== TNX – Tenascin XB, Gallus gallus ==

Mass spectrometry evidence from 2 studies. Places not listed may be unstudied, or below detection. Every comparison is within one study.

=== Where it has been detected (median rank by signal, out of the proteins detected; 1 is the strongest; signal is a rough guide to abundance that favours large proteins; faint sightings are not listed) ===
• liver — #310 of 5300 (1 study)
• blood plasma — #360 of 660 (1 study)

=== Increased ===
• resilient vs susceptible birds, 48 h after H7N1 HPAIV infection — blood plasma of Ross 308 broiler chickens — 5.5× (n=2)